**Homo sapiens TF, Serotransferrin (entries 1 to 245 of 490)**

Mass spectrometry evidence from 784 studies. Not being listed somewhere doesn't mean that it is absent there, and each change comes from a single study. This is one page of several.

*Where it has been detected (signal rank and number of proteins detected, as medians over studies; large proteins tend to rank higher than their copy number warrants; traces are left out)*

  gingival crevicular fluid [no. 1 of 880 (1 study)]
  lymph node perfusate [no. 2 of 1500 (1 study)]
  uterine fluid [no. 3 of 2400 (1 study)]
  aqueous humor [no. 2 of 700 (7 studies, 2 to 4)]
  chorionic villus [no. 2 of 680 (1 study)]
  nasal secretions [no. 3 of 1400 (1 study)]
  gingival crevicular fluid (Homo sapiens with microbial community) [no. 4 of 2500 (1 study)]
  synovial membrane [no. 7 of 7000 (1 study)]
  amniotic fluid cells [no. 4 of 1800 (3 studies, 2 to 660)]
  dental pulp [no. 3 of 870 (1 study)]
  vitreous humor [no. 2 of 600 (4 studies, 2 to 3)]
  cerebrospinal fluid [no. 3 of 680 (34 studies, middle half 2 to 5)]
  surgical drain fluid [no. 5 of 1700 (1 study)]
  left atrium [no. 9 of 5300 (1 study)]
  drain fluid [no. 5 of 1500 (1 study)]
  wound fluid [no. 4 of 750 (1 study)]
  platelet-rich fibrin [no. 2 of 180 (1 study)]
  right atrium [no. 11 of 5200 (2 studies, 10 to 12)]
  ovarian carcinoma [no. 12 of 4400 (1 study)]
  paraganglioma [no. 11 of 3500 (1 study)]
  pleura [no. 14 of 5500 (1 study)]
  aortic valve [no. 12 of 3800 (1 study)]
  anus [no. 10 of 2600 (1 study)]
  follicular fluid [no. 5 of 590 (2 studies, 4 to 6)]
  head and neck squamous cell carcinoma tumor [no. 21 of 9200 (1 study)]
  lymph node [no. 10 of 2000 (1 study)]
  synovial fluid [no. 4 of 310 (3 studies, 4 to 5)]
  pancreatic tumor stroma [no. 10 of 1900 (1 study)]
  colon mucosa [no. 14 of 3700 (4 studies, 9 to 16)]
  decidua [no. 10 of 1900 (1 study)]
  pancreatic tumor [no. 12 of 2600 (3 studies, 11 to 39)]
  mural thrombus [no. 10 of 1700 (1 study)]
  exhaled breath condensate (Homo sapiens with Mycobacterium tuberculosis) [no. 4 of 240 (1 study)]
  mammary gland [no. 8 of 950 (1 study)]
  breast [no. 12 of 2300 (6 studies, 4 to 43)]
  liver metastasis [no. 23 of 7000 (1 study)]
  sonicate fluid [no. 12 of 1900 (2 studies, 10 to 14)]
  left atrial appendage [no. 13 of 2200 (1 study)]
  bronchoalveolar lavage fluid (Homo sapiens with Severe acute respiratory syndrome coronavirus 2) [no. 8 of 720 (1 study)]
  carotid artery [no. 10 of 1200 (2 studies, 6 to 15)]
  lymph [no. 5 of 250 (1 study)]
  cerebrospinal fluid (Homo sapiens with Streptococcus pneumoniae) [no. 4 of 160 (1 study)]
  blood [no. 10 of 950 (3 studies, 8 to 240)]
  seminal vesicle [no. 14 of 1800 (1 study)]
  visceral adipose tissue [no. 16 of 2300 (3 studies, 15 to 830)]
  blood plasma [no. 6 of 310 (82 studies, middle half 4 to 10)]
  bronchoalveolar lavage fluid [no. 15 of 1800 (5 studies, 4 to 74)]
  exhaled breath condensate [no. 6 of 270 (1 study)]
  nasal mucosa [no. 24 of 4000 (1 study)]
  mitral valve [no. 21 of 3000 (1 study)]
  sural nerve [no. 12 of 920 (1 study)]
  blood serum [no. 7 of 310 (37 studies, middle half 4 to 10)]
  coronary artery [no. 12 of 880 (1 study)]
  tumor interstitial fluid [no. 15 of 1400 (2 studies, 2 to 28)]
  trigeminal ganglion [no. 20 of 2300 (1 study)]
  thoracic aorta [no. 35 of 6800 (1 study)]
  thyroid [no. 19 of 1900 (3 studies, 16 to 30)]
  urinary bladder [no. 24 of 3100 (2 studies, 11 to 37)]
  kidney tubulointerstitium [no. 36 of 6800 (1 study)]
  ovarian tumor [no. 39 of 7300 (3 studies, 8 to 72)]
  colon submucosa/wall [no. 25 of 3000 (1 study)]
  prostate [no. 23 of 2500 (5 studies, 12 to 330)]
  ascending colon [no. 22 of 2300 (1 study)]
  cervix [no. 10 of 460 (1 study)]
  urine [no. 12 of 700 (16 studies, middle half 9 to 39)]
  lung tumor [no. 33 of 4700 (5 studies, 13 to 230)]
  skull [no. 32 of 4200 (2 studies, 18 to 45)]
  articular cartilage [no. 32 of 3800 (2 studies, 24 to 41)]
  pancreatic tumor epithelium [no. 31 of 3200 (1 study)]
  seroma fluid [no. 8 of 210 (1 study)]
  olfactory mucosa [no. 33 of 3300 (1 study)]
  cord blood plasma [no. 7 of 150 (1 study)]
  tear fluid and conjunctival cells [no. 20 of 1100 (1 study)]
  dermal interstitial fluid [no. 22 of 1300 (1 study)]
  infrarenal aorta [no. 31 of 2300 (1 study)]
  ileum [no. 39 of 3500 (1 study)]
  skin [no. 28 of 1800 (16 studies, middle half 15 to 47)]
  pelvis [no. 50 of 5400 (1 study)]
  chorionic villi [no. 23 of 1100 (2 studies, 9 to 37)]
  placenta [no. 28 of 1600 (3 studies, 20 to 51)]
  metastatic pancreatic ductal adenocarcinoma tumor [no. 59 of 7000 (1 study)]
  bile [no. 32 of 2000 (2 studies, 22 to 42)]
  skull bone marrow [no. 47 of 4300 (1 study)]
  dermis [no. 30 of 1800 (2 studies, 17 to 44)]
  colorectal tumor [no. 46 of 4000 (5 studies, 18 to 180)]
  tear fluid [no. 34 of 2100 (8 studies, middle half 26 to 48)]
  adrenal medulla [no. 38 of 2400 (1 study)]
  appendix [no. 36 of 2000 (1 study)]
  metastatic tumor [no. 37 of 2100 (1 study)]
  glioblastoma [no. 36 of 2000 (4 studies, 13 to 79)]
  vertebra [no. 62 of 5700 (1 study)]
  muscle-tendon tissue [no. 45 of 3000 (1 study)]
  upper respiratory tract swabs (Homo sapiens with Severe acute respiratory syndrome coronavirus 2) [no. 29 of 1200 (1 study)]
  lung [no. 43 of 2600 (11 studies, middle half 18 to 76)]
  adrenal gland [no. 68 of 6300 (3 studies, 60 to 100)]
  carotid atherosclerotic plaque [no. 48 of 3000 (2 studies, 37 to 58)]
  lung adenocarcinoma [no. 61 of 4800 (2 studies, 56 to 66)]
  vagina (microbial community with Homo sapiens) [no. 21 of 520 (1 study)]
  medulloblastoma [no. 86 of 8200 (1 study)]
  tumor [no. 75 of 6200 (1 study)]
  vertebra bone marrow [no. 71 of 5400 (1 study)]
  outer annulus fibrosus [no. 38 of 1500 (1 study)]
  subcutaneous adipose tissue [no. 54 of 3100 (4 studies, 20 to 1100)]
  peripheral nerve [no. 21 of 450 (1 study)]
  blood plasma (Homo sapiens with Severe acute respiratory syndrome coronavirus 2) [no. 17 of 290 (1 study)]
  peritoneum [no. 18 of 320 (1 study)]
  uterosacral ligament [no. 30 of 870 (1 study)]
  breast lobules [no. 31 of 900 (1 study)]
  medulloblastoma tumor [no. 94 of 8300 (1 study)]
  femoral artery [no. 66 of 3600 (1 study)]
  pancreatic stroma [no. 51 of 2000 (1 study)]
  saliva [no. 26 of 500 (16 studies, middle half 20 to 44)]
  colon [no. 58 of 2500 (10 studies, middle half 27 to 160)]
  fibroblastic foci [no. 53 of 2000 (2 studies, 40 to 66)]
  melanoma [no. 94 of 6100 (2 studies, 58 to 130)]
  kidney cortex [no. 82 of 4600 (2 studies, 75 to 90)]
  cerebral thrombus [no. 28 of 530 (1 study)]
  buccal epithelial cells [no. 26 of 440 (1 study)]
  meninges [no. 69 of 3100 (1 study)]
  bile duct [no. 65 of 2800 (2 studies, 52 to 78)]
  abdominal aorta [no. 31 of 600 (1 study)]
  craniopharyngioma [no. 76 of 3600 (1 study)]
  anterior lens capsule [no. 95 of 5500 (1 study)]
  meningioma [no. 36 of 760 (2 studies, 22 to 50)]
  liver [no. 97 of 4700 (21 studies, middle half 50 to 180)]
  tubulointerstitium [no. 51 of 1300 (1 study)]
  esophagus [no. 83 of 3400 (5 studies, 25 to 180)]
  right ventricle myocardium [no. 74 of 2600 (1 study)]
  honeycomb cyst airway [no. 87 of 3500 (1 study)]
  thrombus [no. 62 of 1800 (2 studies, 35 to 89)]
  glioblastoma tumor [no. 83 of 3100 (1 study)]
  IVF culture medium [no. 14 of 88 (1 study)]
  tonsil [no. 92 of 3600 (2 studies, 11 to 170)]
  proximal colon [no. 61 of 1600 (1 study)]
  epithelium overlying fibroblastic foci [no. 78 of 2500 (1 study)]
  placental villi (Homo sapiens with Zika virus) [no. 89 of 3200 (1 study)]
  distal colon [no. 63 of 1600 (1 study)]
  breast tumor [no. 93 of 3200 (9 studies, middle half 45 to 160)]
  placental villi [no. 93 of 3200 (1 study)]
  high-grade glioma [no. 100 of 3500 (2 studies, 91 to 110)]
  liver spheroids [no. 100 of 3700 (2 studies, 61 to 150)]
  pelvis bone marrow [no. 130 of 5500 (1 study)]
  oral squamous cell carcinoma tissue [no. 73 of 1700 (1 study)]
  NP/inner annulus fibrosus [no. 56 of 990 (1 study)]
  left ventricle [no. 130 of 5000 (5 studies, 28 to 230)]
  glomerulus [no. 75 of 1600 (6 studies, 35 to 290)]
  right atrial appendage [no. 120 of 3900 (1 study)]
  amnion [no. 87 of 2100 (1 study)]
  epiretinal membrane [no. 65 of 1200 (1 study)]
  inner annulus fibrosus [no. 60 of 970 (1 study)]
  inner limiting membrane [no. 50 of 670 (1 study)]
  thyroid gland [no. 120 of 4000 (3 studies, 12 to 220)]
  type 2 skeletal muscle fibers [no. 86 of 1900 (1 study)]
  nucleus pulposus [no. 42 of 450 (2 studies, 33 to 51)]
  vestibular schwannoma [no. 46 of 530 (1 study)]
  semen [no. 71 of 1300 (2 studies, 39 to 100)]
  Burkitt lymphoma tumor [no. 140 of 4900 (1 study)]
  soleus muscle [no. 140 of 4700 (2 studies, 130 to 150)]
  endometrium [no. 130 of 4000 (1 study)]
  left ventricle myocardium [no. 110 of 2700 (3 studies, 86 to 890)]
  seminal plasma [no. 46 of 460 (2 studies, 16 to 76)]
  premotor cortex [no. 130 of 3700 (1 study)]
  vertebral bone marrow [no. 61 of 760 (1 study)]
  ovary [no. 130 of 3600 (2 studies, 4 to 260)]
  oral squamous cell carcinoma [no. 150 of 4600 (1 study)]
  mature scar [no. 84 of 1400 (1 study)]
  type 1 skeletal muscle fibers [no. 98 of 1900 (1 study)]
  platelets [no. 130 of 3100 (5 studies, 50 to 300)]
  temporal artery [no. 150 of 4200 (1 study)]
  pancreas [no. 140 of 3600 (6 studies, 110 to 2600)]
  jejunal mucosa [no. 190 of 6400 (1 study)]
  kidney tubules [no. 170 of 5000 (1 study)]
  gingiva [no. 93 of 1400 (1 study)]
  arterial media [no. 64 of 670 (1 study)]
  skeletal muscle interstitial fluid [no. 49 of 380 (1 study)]
  terminal ileum [no. 98 of 1500 (1 study)]
  sputum [no. 78 of 960 (5 studies, 12 to 150)]
  interventricular septum [no. 190 of 5400 (1 study)]
  gastric tumor stroma [no. 100 of 1500 (1 study)]
  vertebral bone [no. 50 of 360 (1 study)]
  dorsolateral prefrontal cortex [no. 140 of 2800 (1 study)]
  CA1 region of hippocampus [no. 200 of 5300 (1 study)]
  frontal lobe [no. 150 of 3000 (1 study)]
  heart left ventricle [no. 150 of 3100 (5 studies, 63 to 230)]
  red blood cells [no. 60 of 480 (3 studies, 51 to 350)]
  occipital artery [no. 180 of 4200 (1 study)]
  glomeruli [no. 77 of 790 (5 studies, 34 to 140)]
  entorhinal cortex [no. 200 of 4800 (1 study)]
  hepatocytes [no. 170 of 3500 (7 studies, 120 to 320)]
  skeletal muscle [no. 130 of 2100 (17 studies, middle half 88 to 220)]
  perirhinal cortex [no. 200 of 4900 (1 study)]
  retina [no. 190 of 4100 (2 studies, 68 to 310)]
  heart [no. 150 of 2400 (6 studies, 74 to 290)]
  brainstem [no. 190 of 4000 (1 study)]
  municipal wastewater influent (microbial community with Homo sapiens) [no. 290 of 9000 (1 study)]
  motor cortex [no. 170 of 3000 (1 study)]
  exocrine pancreas parenchyma [no. 160 of 2500 (1 study)]
  lung alveoli [no. 130 of 1700 (1 study)]
  brain [no. 200 of 3800 (5 studies, 71 to 510)]
  skeletal muscle fibers [no. 150 of 2200 (7 studies, 80 to 430)]
  white matter [no. 150 of 2000 (6 studies, 120 to 730)]
  frontal cortex [no. 200 of 3500 (6 studies, 150 to 470)]
  dorsal subventricular zone [no. 94 of 770 (1 study)]
  kidney [no. 180 of 2700 (10 studies, middle half 33 to 250)]
  myocardium [no. 180 of 2800 (1 study)]
  iris [no. 180 of 2800 (1 study)]
  medulla oblongata [no. 190 of 2900 (1 study)]
  articular cartilage superficial zone [no. 39 of 120 (1 study)]
  kidney stone [no. 72 of 400 (1 study)]
  Merkel cell carcinoma xenograft tumor (Homo sapiens with Mus musculus) [no. 390 of 11000 (1 study)]
  hippocampus [no. 250 of 4100 (4 studies, 140 to 390)]
  teratoma [no. 230 of 3400 (1 study)]
  liver microtissues [no. 150 of 1300 (1 study)]
  colorectal adenoma [no. 320 of 5200 (2 studies, 200 to 440)]
  cerebral cortex [no. 300 of 4600 (6 studies, 150 to 1100)]
  bone marrow reticulocytes [no. 190 of 1700 (1 study)]
  spleen [no. 260 of 3200 (1 study)]
  intervertebral disc [no. 170 of 1400 (1 study)]
  neural retina [no. 130 of 810 (1 study)]
  dental plaque (microbial community with Homo sapiens) [no. 240 of 2500 (1 study)]
  intermediate monocytes [no. 310 of 4100 (1 study)]
  skin epidermis [no. 75 of 240 (1 study)]
  gastric tumor tissue immune cells [no. 200 of 1600 (1 study)]
  blood platelets [no. 220 of 1900 (3 studies, 64 to 360)]
  dental calculus (microbial community with Homo sapiens) [no. 50 of 100 (1 study)]
  alveoli [no. 200 of 1400 (1 study)]
  saliva (microbial community with Homo sapiens) [no. 190 of 1200 (2 studies, 22 to 360)]
  lateral ganglionic eminence [no. 150 of 770 (1 study)]
  lung airway cells [no. 210 of 1500 (1 study)]
  cerebellar cortex [no. 190 of 1100 (2 studies, 150 to 230)]
  primary hepatocytes [no. 400 of 4900 (3 studies, 240 to 680)]
  rectal cancer [no. 360 of 4000 (1 study)]
  spinal cord [no. 170 of 820 (1 study)]
  Huh7 xenograft tumor (Homo sapiens with Mus musculus) [no. 400 of 4400 (1 study)]
  outer foreskin [no. 150 of 600 (1 study)]
  dentin [no. 71 of 120 (1 study)]
  small airway [no. 340 of 2600 (1 study)]
  substantia nigra [no. 380 of 3200 (4 studies, 300 to 500)]
  cerebellar white matter [no. 200 of 890 (1 study)]
  tooth dentine [no. 74 of 120 (1 study)]
  memory T cells [no. 510 of 5500 (1 study)]
  medial ganglionic eminence [no. 190 of 760 (1 study)]
  cerebellum [no. 410 of 3500 (4 studies, 140 to 760)]
  jaw bone [no. 96 of 190 (1 study)]
  diffuse intrinsic pontine glioma cells [no. 410 of 3300 (1 study)]